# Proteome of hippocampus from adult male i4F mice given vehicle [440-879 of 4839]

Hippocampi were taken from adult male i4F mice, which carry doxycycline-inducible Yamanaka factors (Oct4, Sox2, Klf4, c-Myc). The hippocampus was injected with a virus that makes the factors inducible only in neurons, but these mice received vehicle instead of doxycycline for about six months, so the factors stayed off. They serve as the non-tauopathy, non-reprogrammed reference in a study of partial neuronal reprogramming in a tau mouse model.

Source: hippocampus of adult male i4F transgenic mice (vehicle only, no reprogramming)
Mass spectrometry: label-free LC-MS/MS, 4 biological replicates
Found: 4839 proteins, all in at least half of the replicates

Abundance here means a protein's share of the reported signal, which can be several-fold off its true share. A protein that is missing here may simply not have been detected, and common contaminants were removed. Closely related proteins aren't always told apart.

Gene	Protein id	Description	Abundance (ppm)
Lrpprc	Q6PB66	Leucine-rich PPR motif-containing protein, mitochondrial	370
Gnaz	O70443	Guanine nucleotide-binding protein G(z) subunit alpha	370
Khsrp	Q3U0V1	Far upstream element-binding protein 2	360
Dnaja2	Q9QYJ0	DnaJ homolog subfamily A member 2	360
Ehd3	Q9QXY6	EH domain-containing protein 3	360
Bpnt1	Q9Z0S1	3'(2'),5'-bisphosphate nucleotidase 1	360
Snd1	Q78PY7	Staphylococcal nuclease domain-containing protein 1	360
Cyrib	Q921M7	CYFIP-related Rac1 interactor B	360
Cadm3	Q99N28	Cell adhesion molecule 3	360
Prkce	P16054	Protein kinase C epsilon type	360
Rasal1	Q9Z268	RasGAP-activating-like protein 1	360
Rhob	P62746	Rho-related GTP-binding protein RhoB	360
Ddx5	Q61656	Probable ATP-dependent RNA helicase DDX5	350
Ryr2	E9Q401	Ryanodine receptor 2	350
Pgrmc1	O55022	Membrane-associated progesterone receptor component 1	350
Myl6	Q60605	Myosin light polypeptide 6	350
Ak4	Q9WUR9	Adenylate kinase 4, mitochondrial	350
Acaa2	Q8BWT1	3-ketoacyl-CoA thiolase, mitochondrial	350
Mthfd1	Q922D8	C-1-tetrahydrofolate synthase, cytoplasmic	350
Hpcal4	Q8BGZ1	Hippocalcin-like protein 4	350
Vcl	Q64727	Vinculin	350
Iqsec1	Q8R0S2	IQ motif and SEC7 domain-containing protein 1	350
Coro1b	Q9WUM3	Coronin-1B	350
Vamp1	Q62442	Vesicle-associated membrane protein 1	340
Ivd	Q9JHI5	Isovaleryl-CoA dehydrogenase, mitochondrial	340
Atp5f1d	Q9D3D9	ATP synthase F(1) complex subunit delta, mitochondrial	340
Ndufa7	Q9Z1P6	NADH dehydrogenase [ubiquinone] 1 alpha subcomplex subunit 7	340
Ndufs6	P52503	NADH dehydrogenase [ubiquinone] iron-sulfur protein 6, mitochondrial	340
Nt5dc3	Q3UHB1	5'-nucleotidase domain-containing protein 3	340
Tmsb10	Q6ZWY8	Thymosin beta-10	340
Psmd2	Q8VDM4	26S proteasome non-ATPase regulatory subunit 2	340
Nipsnap2	O55126	Protein NipSnap homolog 2	340
Pgp	Q8CHP8	Glycerol-3-phosphate phosphatase	340
Kcnab2	P62482	Voltage-gated potassium channel subunit beta-2	340
Reep2	Q8VCD6	Receptor expression-enhancing protein 2	340
Srsf3	P84104	Serine/arginine-rich splicing factor 3	340
Anxa5	P48036	Annexin A5	340
Atp5mg	Q9CPQ8	ATP synthase F(0) complex subunit g, mitochondrial	330
Prkca	P20444	Protein kinase C alpha type	330
Ppp1cb	P62141	Serine/threonine-protein phosphatase PP1-beta catalytic subunit	330
Atp6v1f	Q9D1K2	V-type proton ATPase subunit F	330
Ndufa2	Q9CQ75	NADH dehydrogenase [ubiquinone] 1 alpha subcomplex subunit 2	330
Mpp2	Q9WV34	MAGUK p55 subfamily member 2	330
Auh	Q9JLZ3	Methylglutaconyl-CoA hydratase, mitochondrial	330
Atic	Q9CWJ9	Bifunctional purine biosynthesis protein ATIC	330
Ppa1	Q9D819	Inorganic pyrophosphatase	330
Ndufb9	Q9CQJ8	NADH dehydrogenase [ubiquinone] 1 beta subcomplex subunit 9	330
Psmc3	O88685	26S proteasome regulatory subunit 6A	330
Sbf1	Q6ZPE2	Myotubularin-related protein 5	330
Rplp0	P14869	Large ribosomal subunit protein uL10	330
Vapb	Q9QY76	Vesicle-associated membrane protein-associated protein B	330
Hsph1	Q61699	Heat shock protein 105 kDa	320
Coro2b	Q8BH44	Coronin-2B	320
Cops4	O88544	COP9 signalosome complex subunit 4	320
Cryab	P23927	Alpha-crystallin B chain	320
Lgi1	Q9JIA1	Leucine-rich glioma-inactivated protein 1	320
Epn1	Q80VP1	Epsin-1	320
Tnr	Q8BYI9	Tenascin-R	320
Adh5	P28474	Alcohol dehydrogenase class-3	320
Pccb	Q99MN9	Propionyl-CoA carboxylase beta chain, mitochondrial	320
Rps8	P62242	Small ribosomal subunit protein eS8	310
Arpc5l	Q9D898	Actin-related protein 2/3 complex subunit 5-like protein	310
Nsf	P46460	Vesicle-fusing ATPase	310
Psmc2	P46471	26S proteasome regulatory subunit 7	310
Rab3c	P62823	Ras-related protein Rab-3C	310
Me1	P06801	NADP-dependent malic enzyme	310
Ndufa5	Q9CPP6	NADH dehydrogenase [ubiquinone] 1 alpha subcomplex subunit 5	310
Cmpk1	Q9DBP5	UMP-CMP kinase	310
Rab1a	P62821	Ras-related protein Rab-1A	310
Syncrip	Q7TMK9	Heterogeneous nuclear ribonucleoprotein Q	310
Thop1	Q8C1A5	Thimet oligopeptidase	310
Cyb5b	Q9CQX2	Cytochrome b5 type B	310
Hnrnpul2	Q00PI9	Heterogeneous nuclear ribonucleoprotein U-like protein 2	310
Ahsa1	Q8BK64	Activator of 90 kDa heat shock protein ATPase homolog 1	310
Srgap3	Q812A2	SLIT-ROBO Rho GTPase-activating protein 3	310
Lrrc7	Q80TE7	Leucine-rich repeat-containing protein 7	310
Prrt2	E9PUL5	Proline-rich transmembrane protein 2	310
Grhpr	Q91Z53	Glyoxylate reductase/hydroxypyruvate reductase	310
Bsg	P18572	Basigin	300
Psmc6	P62334	26S proteasome regulatory subunit 10B	300
Pygm	Q9WUB3	Glycogen phosphorylase, muscle form	300
Mal2	Q8BI08	Protein MAL2	300
Kif5c	P28738	Kinesin heavy chain isoform 5C	300
Nars1	Q8BP47	Asparagine--tRNA ligase, cytoplasmic	300
Pdia6	Q922R8	Protein disulfide-isomerase A6	300
Dynlrb1	P62627	Dynein light chain roadblock-type 1	300
Rac1	P63001	Ras-related C3 botulinum toxin substrate 1	300
Prkar2a	P12367	cAMP-dependent protein kinase type II-alpha regulatory subunit	290
Pitpna	P53810	Phosphatidylinositol transfer protein alpha isoform	290
Ranbp1	P34022	Ran-specific GTPase-activating protein	290
Eif4b	Q8BGD9	Eukaryotic translation initiation factor 4B	290
Brk1	Q91VR8	Protein BRICK1	290
Ndufb4	Q9CQC7	NADH dehydrogenase [ubiquinone] 1 beta subcomplex subunit 4	290
Trim2	Q9ESN6	Tripartite motif-containing protein 2	290
Nptx1	Q62443	Neuronal pentraxin-1	290
Lonp1	Q8CGK3	Lon protease homolog, mitochondrial	290
Adss2	P46664	Adenylosuccinate synthetase isozyme 2	280
Timm9	Q9WV98	Mitochondrial import inner membrane translocase subunit Tim9	280
Ube2l3	P68037	Ubiquitin-conjugating enzyme E2 L3	280
Tpt1	P63028	Translationally-controlled tumor protein	280
Rtcb	Q99LF4	RNA-splicing ligase RtcB homolog	280
Dynll2	Q9D0M5	Dynein light chain 2, cytoplasmic	280
Ndufs4	Q9CXZ1	NADH dehydrogenase [ubiquinone] iron-sulfur protein 4, mitochondrial	280
Ak3	Q9WTP7	GTP:AMP phosphotransferase AK3, mitochondrial	280
Gap43	P06837	Neuromodulin	280
Ddx1	Q91VR5	ATP-dependent RNA helicase DDX1	280
Txnl1	Q8CDN6	Thioredoxin-like protein 1	280
Cst3	P21460	Cystatin-C	280
Septin2	P42208	Septin-2	270
Iqsec2	Q5DU25	IQ motif and SEC7 domain-containing protein 2	270
Ckap5	A2AGT5	Cytoskeleton-associated protein 5	270
Map2k1	P31938	Dual specificity mitogen-activated protein kinase kinase 1	270
Rps18	P62270	Small ribosomal subunit protein uS13	270
Scamp5	Q9JKD3	Secretory carrier-associated membrane protein 5	270
Psma6	Q9QUM9	Proteasome subunit alpha type-6	270
Apoo	Q9DCZ4	MICOS complex subunit Mic26	270
Eif3a	P23116	Eukaryotic translation initiation factor 3 subunit A	270
Lta4h	P24527	Leukotriene A-4 hydrolase	270
Ank2	Q8C8R3	Ankyrin-2	270
Ntm	Q99PJ0	Neurotrimin	270
Ptpa	P58389	Serine/threonine-protein phosphatase 2A activator	270
Gsta4	P24472	Glutathione S-transferase A4	270
Acat2	Q8CAY6	Acetyl-CoA acetyltransferase, cytosolic	260
Bcas1	Q80YN3	Breast carcinoma-amplified sequence 1 homolog	260
Ptges3	Q9R0Q7	Prostaglandin E synthase 3	260
Ndufb8	Q9D6J5	NADH dehydrogenase [ubiquinone] 1 beta subcomplex subunit 8, mitochondrial	260
Gmfb	Q9CQI3	Glia maturation factor beta	260
Hsd17b10	O08756	3-hydroxyacyl-CoA dehydrogenase type-2	260
Nme1	P15532	Nucleoside diphosphate kinase A	260
Acadl	P51174	Long-chain specific acyl-CoA dehydrogenase, mitochondrial	260
Sh3bgrl3	Q91VW3	SH3 domain-binding glutamic acid-rich-like protein 3	260
Pacs1	Q8K212	Phosphofurin acidic cluster sorting protein 1	260
Timm13	P62075	Mitochondrial import inner membrane translocase subunit Tim13	260
Ndufs7	Q9DC70	NADH dehydrogenase [ubiquinone] iron-sulfur protein 7, mitochondrial	260
Pck2	Q8BH04	Phosphoenolpyruvate carboxykinase [GTP], mitochondrial	260
Bphl	Q8R164	Serine hydrolase BPHL	260
Tubb2b	Q9CWF2	Tubulin beta-2B chain	260
Rab1b	Q9D1G1	Ras-related protein Rab-1B	260
Oat	P29758	Ornithine aminotransferase, mitochondrial	260
Psma5	Q9Z2U1	Proteasome subunit alpha type-5	260
Slc6a1	P31648	Sodium- and chloride-dependent GABA transporter 1	250
Mtfr1l	Q9CWE0	Mitochondrial fission regulator 1-like	250
Actn2	Q9JI91	Alpha-actinin-2	250
Gars1	Q9CZD3	Glycine--tRNA ligase	250
Cd81	P35762	CD81 antigen	250
Tnks1bp1	P58871	182 kDa tankyrase-1-binding protein	250
Akap5	D3YVF0	A-kinase anchor protein 5	250
Rad23b	P54728	UV excision repair protein RAD23 homolog B	250
Psmb2	Q9R1P3	Proteasome subunit beta type-2	250
Nme2	Q01768	Nucleoside diphosphate kinase B	250
Psma2	P49722	Proteasome subunit alpha type-2	250
Fabp3	P11404	Fatty acid-binding protein, heart	250
Eif4a1	P60843	Eukaryotic initiation factor 4A-I	250
Rps28	P62858	Small ribosomal subunit protein eS28	250
Nckipsd	Q9ESJ4	NCK-interacting protein with SH3 domain	250
Sfxn1	Q99JR1	Sideroflexin-1	250
Ppp2r2a	Q6P1F6	Serine/threonine-protein phosphatase 2A 55 kDa regulatory subunit B alpha isoform	250
Psmd11	Q8BG32	26S proteasome non-ATPase regulatory subunit 11	250
Cadm4	Q8R464	Cell adhesion molecule 4	250
Acad9	Q8JZN5	Complex I assembly factor ACAD9, mitochondrial	250
Etfdh	Q921G7	Electron transfer flavoprotein-ubiquinone oxidoreductase, mitochondrial	250
Elavl1	P70372	ELAV-like protein 1	250
Psmb1	O09061	Proteasome subunit beta type-1	250
Pgd	Q9DCD0	6-phosphogluconate dehydrogenase, decarboxylating	250
Lmnb1	P14733	Lamin-B1	240
Stip1	Q60864	Stress-induced-phosphoprotein 1	240
Septin6	Q9R1T4	Septin-6	240
Scamp1	Q8K021	Secretory carrier-associated membrane protein 1	240
Mras	O08989	Ras-related protein M-Ras	240
Vars1	Q9Z1Q9	Valine--tRNA ligase	240
Usp14	Q9JMA1	Ubiquitin carboxyl-terminal hydrolase 14	240
Prkar2b	P31324	cAMP-dependent protein kinase type II-beta regulatory subunit	240
Akr1a1	Q9JII6	Aldo-keto reductase family 1 member A1	240
Esd	Q9R0P3	S-formylglutathione hydrolase	240
Ube2o	Q6ZPJ3	(E3-independent) E2 ubiquitin-conjugating enzyme UBE2O	240
Gpx4	O70325	Phospholipid hydroperoxide glutathione peroxidase GPX4	240
Ak5	Q920P5	Adenylate kinase isoenzyme 5	240
Clasp2	Q8BRT1	CLIP-associating protein 2	240
Rab10	P61027	Ras-related protein Rab-10	240
Bin1	O08539	Myc box-dependent-interacting protein 1	240
Rps25	P62852	Small ribosomal subunit protein eS25	240
Cttnbp2	B9EJA2	Cortactin-binding protein 2	230
Psmd5	Q8BJY1	26S proteasome non-ATPase regulatory subunit 5	230
Ttr	P07309	Transthyretin	230
Rnh1	Q91VI7	Ribonuclease inhibitor	230
Naxe	Q8K4Z3	NAD(P)H-hydrate epimerase	230
Rpl12	P35979	Large ribosomal subunit protein uL11	230
Psmb5	O55234	Proteasome subunit beta type-5	230
Lancl1	O89112	Glutathione S-transferase LANCL1	230
Dgkg	Q91WG7	Diacylglycerol kinase gamma	230
Lamb2	Q61292	Laminin subunit beta-2	230
Sptan1	P16546	Spectrin alpha chain, non-erythrocytic 1	230
Sugt1	Q9CX34	Protein SGT1 homolog	230
Uqcr10	Q8R1I1	Cytochrome b-c1 complex subunit 9	230
Ezr	P26040	Ezrin	230
Psmb6	Q60692	Proteasome subunit beta type-6	230
Lama1	P19137	Laminin subunit alpha-1	230
Rpl11	Q9CXW4	Large ribosomal subunit protein uL5	230
Fus	P56959	RNA-binding protein FUS	230
Ptma	P26350	Prothymosin alpha	230
Gng3	P63216	Guanine nucleotide-binding protein G(I)/G(S)/G(O) subunit gamma-3	230
Cplx1	P63040	Complexin-1	230
Gripap1	Q8VD04	GRIP1-associated protein 1	230
Prxl2a	Q9CYH2	Peroxiredoxin-like 2A	230
Fbxo2	Q80UW2	F-box only protein 2	230
Psmd13	Q9WVJ2	26S proteasome non-ATPase regulatory subunit 13	230
Plppr4	Q7TME0	Phospholipid phosphatase-related protein type 4	220
Xpnpep1	Q6P1B1	Xaa-Pro aminopeptidase 1	220
Tollip	Q9QZ06	Toll-interacting protein	220
Kiaa0513	Q8R0A7	Uncharacterized protein KIAA0513	220
Grin2b	Q01097	Glutamate receptor ionotropic, NMDA 2B	220
Slc1a2	P43006	Excitatory amino acid transporter 2	220
Pak1	O88643	Serine/threonine-protein kinase PAK 1	220
Psmd1	Q3TXS7	26S proteasome non-ATPase regulatory subunit 1	220
Strn	O55106	Striatin	220
Efhd2	Q9D8Y0	EF-hand domain-containing protein D2	220
Acta1	P68134	Actin, alpha skeletal muscle	220
Eef1b	O70251	Elongation factor 1-beta	220
Farsb	Q9WUA2	Phenylalanine--tRNA ligase beta subunit	220
Cops2	P61202	COP9 signalosome complex subunit 2	220
Aco1	P28271	Cytoplasmic aconitate hydratase	220
Vat1	Q62465	Synaptic vesicle membrane protein VAT-1 homolog	220
Fkbp4	P30416	Peptidyl-prolyl cis-trans isomerase FKBP4	220
Usp9x	P70398	Ubiquitin carboxyl-terminal hydrolase 9X	220
Abi2	P62484	Abl interactor 2	220
L1cam	P11627	Neural cell adhesion molecule L1	220
Appl1	Q8K3H0	DCC-interacting protein 13-alpha	220
Rps19	Q9CZX8	Small ribosomal subunit protein eS19	220
Rpl30	P62889	Large ribosomal subunit protein eL30	220
Paics	Q9DCL9	Bifunctional phosphoribosylaminoimidazole carboxylase/phosphoribosylaminoimidazole succinocarboxamide synthetase	220
Nudt3	Q9JI46	Diphosphoinositol polyphosphate phosphohydrolase 1	220
Ppfia2	Q8BSS9	Liprin-alpha-2	220
Rtn3	Q9ES97	Reticulon-3	220
Tln1	P26039	Talin-1	220
Hdlbp	Q8VDJ3	Vigilin	210
Get3	O54984	ATPase GET3	210
Tardbp	Q921F2	TAR DNA-binding protein 43	210
Psma3	O70435	Proteasome subunit alpha type-3	210
Ptms	Q9D0J8	Parathymosin	210
Hint1	P70349	Adenosine 5'-monophosphoramidase HINT1	210
Actr1b	Q8R5C5	Beta-centractin	210
Copa	Q8CIE6	Coatomer subunit alpha	210
Psmb4	P99026	Proteasome subunit beta type-4	210
Srsf2	Q62093	Serine/arginine-rich splicing factor 2	210
Rpl5	P47962	Large ribosomal subunit protein uL18	210
Hspg2	Q05793	Basement membrane-specific heparan sulfate proteoglycan core protein	210
Acyp1	P56376	Acylphosphatase-1	210
Maoa	Q64133	Amine oxidase [flavin-containing] A	210
Lxn	P70202	Latexin	210
Ppp5c	Q60676	Serine/threonine-protein phosphatase 5	210
Gpr158	Q8C419	Metabotropic glycine receptor	210
Msn	P26041	Moesin	210
Arhgap1	Q5FWK3	Rho GTPase-activating protein 1	210
Cse1l	Q9ERK4	Exportin-2	210
Rps6	P62754	Small ribosomal subunit protein eS6	210
Calb2	Q08331	Calretinin	210
Scg2	Q03517	Secretogranin-2	200
Ehd1	Q9WVK4	EH domain-containing protein 1	200
Mthfd1l	Q3V3R1	Monofunctional C1-tetrahydrofolate synthase, mitochondrial	200
Purb	O35295	Transcriptional regulator protein Pur-beta	200
Gad1	P48318	Glutamate decarboxylase 1	200
Gng7	Q61016	Guanine nucleotide-binding protein G(I)/G(S)/G(O) subunit gamma-7	200
Slc6a17	Q8BJI1	Sodium-dependent neutral amino acid transporter SLC6A17	200
Me3	Q8BMF3	NADP-dependent malic enzyme, mitochondrial	200
Bcat1	P24288	Branched-chain-amino-acid aminotransferase, cytosolic	200
C1qb	P14106	Complement C1q subcomponent subunit B	200
Pgk2	P09041	Phosphoglycerate kinase 2	200
Eif2s1	Q6ZWX6	Eukaryotic translation initiation factor 2 subunit 1	200
Iars2	Q8BIJ6	Isoleucine--tRNA ligase, mitochondrial	200
Sfxn5	Q925N0	Sideroflexin-5	200
Csde1	Q91W50	Cold shock domain-containing protein E1	200
Ppp1r9b	Q6R891	Neurabin-2	200
Tufm	Q8BFR5	Elongation factor Tu, mitochondrial	200
Alcam	Q61490	CD166 antigen	200
Ddx39b	Q9Z1N5	Spliceosome RNA helicase Ddx39b	200
Nono	Q99K48	Non-POU domain-containing octamer-binding protein	200
S100b	P50114	Protein S100-B	200
Cdc37	Q61081	Hsp90 co-chaperone Cdc37	200
Dctn3	Q9Z0Y1	Dynactin subunit 3	200
Psmc5	P62196	26S proteasome regulatory subunit 8	190
Psmd14	O35593	26S proteasome non-ATPase regulatory subunit 14	190
Rpl4	Q9D8E6	Large ribosomal subunit protein uL4	190
Pdia4	P08003	Protein disulfide-isomerase A4	190
Ppme1	Q8BVQ5	Protein phosphatase methylesterase 1	190
Lancl2	Q9JJK2	LanC-like protein 2	190
Slc6a11	P31650	Sodium- and chloride-dependent GABA transporter 3	190
Gja1	P23242	Gap junction alpha-1 protein	190
Diras2	Q5PR73	GTP-binding protein Di-Ras2	190
Nfs1	Q9Z1J3	Cysteine desulfurase	190
Kif1a	P33173	Kinesin-like protein KIF1A	190
Rgs7	O54829	Regulator of G-protein signaling 7	190
Rps21	Q9CQR2	Small ribosomal subunit protein eS21	190
Ndrg3	Q9QYF9	Protein NDRG3	190
Syt5	Q9R0N5	Synaptotagmin-5	190
Nudc	O35685	Nuclear migration protein nudC	190
Stx12	Q9ER00	Syntaxin-12	190
Csrp1	P97315	Cysteine and glycine-rich protein 1	190
Psmd3	P14685	26S proteasome non-ATPase regulatory subunit 3	190
Mtcl3	Q6NZL0	Microtubule cross-linking factor 3	190
Cfl2	P45591	Cofilin-2	190
Hnrnpa3	Q8BG05	Heterogeneous nuclear ribonucleoprotein A3	190
Slc2a3	P32037	Solute carrier family 2, facilitated glucose transporter member 3	190
Txn	P10639	Thioredoxin	190
Map2k4	P47809	Dual specificity mitogen-activated protein kinase kinase 4	190
Rps14	P62264	Small ribosomal subunit protein uS11	190
Hexb	P20060	Beta-hexosaminidase subunit beta	190
Ppp1ca	P62137	Serine/threonine-protein phosphatase PP1-alpha catalytic subunit	190
Glrx	Q9QUH0	Glutaredoxin-1	190
Slc8a1	P70414	Sodium/calcium exchanger 1	190
Mocs3	A2BDX3	Adenylyltransferase and sulfurtransferase MOCS3	190
Pgls	Q9CQ60	6-phosphogluconolactonase	190
Mapre1	Q61166	Microtubule-associated protein RP/EB family member 1	190
Ruvbl2	Q9WTM5	RuvB-like 2	190
Myl12b	Q3THE2	Myosin regulatory light chain 12B	180
Por	P37040	NADPH--cytochrome P450 reductase	180
Gng12	Q9DAS9	Guanine nucleotide-binding protein G(I)/G(S)/G(O) subunit gamma-12	180
Nrgn	P60761	Neurogranin	180
Snx12	O70493	Sorting nexin-12	180
Csnk2a1	Q60737	Casein kinase II subunit alpha	180
Atp1b3	P97370	Sodium/potassium-transporting ATPase subunit beta-3	180
Maob	Q8BW75	Amine oxidase [flavin-containing] B	180
Srsf7	Q8BL97	Serine/arginine-rich splicing factor 7	180
Capn2	O08529	Calpain-2 catalytic subunit	180
Prep	Q9QUR6	Prolyl endopeptidase	180
Clu	Q06890	Clusterin	180
Gsk3b	Q9WV60	Glycogen synthase kinase-3 beta	180
Hsd17b4	P51660	Peroxisomal multifunctional enzyme type 2	180
Ywhab	Q9CQV8	14-3-3 protein beta/alpha	180
Coro7	Q9D2V7	Coronin-7	180
Sec14l2	Q99J08	SEC14-like protein 2	180
Tagln2	Q9WVA4	Transgelin-2	180
Pitpnm1	O35954	Membrane-associated phosphatidylinositol transfer protein 1	180
Ly6h	Q9WUC3	Lymphocyte antigen 6H	180
Ndufs5	Q99LY9	NADH dehydrogenase [ubiquinone] iron-sulfur protein 5	180
Arf5	P84084	ADP-ribosylation factor 5	180
Pin1	Q9QUR7	Peptidyl-prolyl cis-trans isomerase NIMA-interacting 1	180
Mgll	O35678	Monoglyceride lipase	180
Lypla2	Q9WTL7	Acyl-protein thioesterase 2	180
Upf1	Q9EPU0	Regulator of nonsense transcripts 1	180
Lin7c	O88952	Protein lin-7 homolog C	180
Hapln2	Q9ESM3	Hyaluronan and proteoglycan link protein 2	180
Kif5b	Q61768	Kinesin-1 heavy chain	180
Ncald	Q91X97	Neurocalcin-delta	180
Wasl	Q91YD9	Actin nucleation-promoting factor WASL	180
Gmps	Q3THK7	GMP synthase [glutamine-hydrolyzing]	180
Cox7c	P17665	Cytochrome c oxidase subunit 7C, mitochondrial	180
Gsto1	O09131	Glutathione S-transferase omega-1	180
Chchd6	Q91VN4	MICOS complex subunit Mic25	180
Atox1	O08997	Copper transport protein ATOX1	180
Cacng8	Q8VHW2	Voltage-dependent calcium channel gamma-8 subunit	180
Rps15a	P62245	Small ribosomal subunit protein uS8	180
Akr7a2	Q8CG76	Aflatoxin B1 aldehyde reductase member 2	180
Psmc4	P54775	26S proteasome regulatory subunit 6B	180
Rab18	P35293	Ras-related protein Rab-18	180
Dlst	Q9D2G2	Dihydrolipoyllysine-residue succinyltransferase component of 2-oxoglutarate dehydrogenase complex, mitochondrial	180
Wdr37	Q8CBE3	WD repeat-containing protein 37	180
Vps26b	Q8C0E2	Vacuolar protein sorting-associated protein 26B	180
Psmb3	Q9R1P1	Proteasome subunit beta type-3	180
Nptxr	Q99J85	Neuronal pentraxin receptor	170
Eea1	Q8BL66	Early endosome antigen 1	170
Ptbp2	Q91Z31	Polypyrimidine tract-binding protein 2	170
Gna11	P21278	Guanine nucleotide-binding protein subunit alpha-11	170
Gria3	Q9Z2W9	Glutamate receptor 3	170
Plxna4	Q80UG2	Plexin-A4	170
Exoc4	O35382	Exocyst complex component 4	170
Chchd3	Q9CRB9	MICOS complex subunit Mic19	170
Ank3	G5E8K5	Ankyrin-3	170
Decr1	Q9CQ62	2,4-dienoyl-CoA reductase [(3E)-enoyl-CoA-producing], mitochondrial	170
Fbxl16	A2RT62	F-box/LRR-repeat protein 16	170
Ctsb	P10605	Cathepsin B	170
Aldh4a1	Q8CHT0	Delta-1-pyrroline-5-carboxylate dehydrogenase, mitochondrial	170
Srr	Q9QZX7	Serine racemase	170
Cyb5r3	Q9DCN2	NADH-cytochrome b5 reductase 3	170
Eno3	P21550	Beta-enolase	170
Rnpep	Q8VCT3	Aminopeptidase B	170
Rpl23	P62830	Large ribosomal subunit protein uL14	170
Rps16	P14131	Small ribosomal subunit protein uS9	170
Ola1	Q9CZ30	Obg-like ATPase 1	170
Eif3b	Q8JZQ9	Eukaryotic translation initiation factor 3 subunit B	170
Nutf2	P61971	Nuclear transport factor 2	170
Ap3d1	O54774	AP-3 complex subunit delta-1	170
C2cd2l	Q80X80	Phospholipid transfer protein C2CD2L	170
Elob	P62869	Elongin-B	170
Srm	Q64674	Spermidine synthase	170
Snrpd2	P62317	Small nuclear ribonucleoprotein Sm D2	160
Pacsin2	Q9WVE8	Protein kinase C and casein kinase substrate in neurons protein 2	160
Gna13	P27601	Guanine nucleotide-binding protein subunit alpha-13	160
Lrrc47	Q505F5	Leucine-rich repeat-containing protein 47	160
Wdr47	Q8CGF6	WD repeat-containing protein 47	160
Fabp7	P51880	Fatty acid-binding protein, brain	160
Rbbp9	O88851	Serine hydrolase RBBP9	160
Fech	P22315	Ferrochelatase, mitochondrial	160
Arcn1	Q5XJY5	Coatomer subunit delta	160
Tprg1l	Q9DBS2	Tumor protein p63-regulated gene 1-like protein	160
Psma7	Q9Z2U0	Proteasome subunit alpha type-7	160
Ilk	O55222	Scaffold protein ILK	160
Synpr	Q8BGN8	Synaptoporin	160
Cbr3	Q8K354	Carbonyl reductase [NADPH] 3	160
Mtarc2	Q922Q1	Mitochondrial amidoxime reducing component 2	160
Hbb-b2	P02089	Hemoglobin subunit beta-2	160
Sccpdh	Q8R127	Saccharopine dehydrogenase-like oxidoreductase	160
Acadvl	P50544	Very long-chain specific acyl-CoA dehydrogenase, mitochondrial	160
Oplah	Q8K010	5-oxoprolinase	160
Twf1	Q91YR1	Twinfilin-1	160
Mapre2	Q8R001	Microtubule-associated protein RP/EB family member 2	160
Ubqln2	Q9QZM0	Ubiquilin-2	160
Ndufb11	O09111	NADH dehydrogenase [ubiquinone] 1 beta subcomplex subunit 11, mitochondrial	160
Lamc1	P02468	Laminin subunit gamma-1	160
Naca	P70670	Nascent polypeptide-associated complex subunit alpha, muscle-specific form	160
Prkcsh	O08795	Glucosidase 2 subunit beta	160
Eef2	P58252	Elongation factor 2	160
Timm10	P62073	Mitochondrial import inner membrane translocase subunit Tim10	160
Aldh18a1	Q9Z110	Delta-1-pyrroline-5-carboxylate synthase	160
Gls	D3Z7P3	Glutaminase kidney isoform, mitochondrial	150
Bag6	Q9Z1R2	Large proline-rich protein BAG6	150
Serpinb6	Q60854	Serpin B6	150
Ndufb3	Q9CQZ6	NADH dehydrogenase [ubiquinone] 1 beta subcomplex subunit 3	150
Cyria	Q8BHZ0	CYFIP-related Rac1 interactor A	150
Rhoa	Q9QUI0	Transforming protein RhoA	150
Ndrg1	Q62433	Protein NDRG1	150
Rps9	Q6ZWN5	Small ribosomal subunit protein uS4	150
Ncam1	P13595	Neural cell adhesion molecule 1	150
Ap3m2	Q8R2R9	AP-3 complex subunit mu-2	150
Mpst	Q99J99	3-mercaptopyruvate sulfurtransferase	150
Ube2k	P61087	Ubiquitin-conjugating enzyme E2 K	150
Cul3	Q9JLV5	Cullin-3	150
Dnpep	Q9Z2W0	Aspartyl aminopeptidase	150
Grin2a	P35436	Glutamate receptor ionotropic, NMDA 2A	150
Stxbp1	O08599	Syntaxin-binding protein 1	150
Rps20	P60867	Small ribosomal subunit protein uS10	150
Numbl	O08919	Numb-like protein	150
Csnk2b	P67871	Casein kinase II subunit beta	150
Ttc7b	E9Q6P5	Tetratricopeptide repeat protein 7B	150
Dlgap3	Q6PFD5	Disks large-associated protein 3	150
Psmd6	Q99JI4	26S proteasome non-ATPase regulatory subunit 6	150
Pnp	P23492	Purine nucleoside phosphorylase	150
Ncdn	Q9Z0E0	Neurochondrin	150
Rab5a	Q9CQD1	Ras-related protein Rab-5A	150
Nsfl1c	Q9CZ44	NSFL1 cofactor p47	150
Dnaja1	P63037	DnaJ homolog subfamily A member 1	150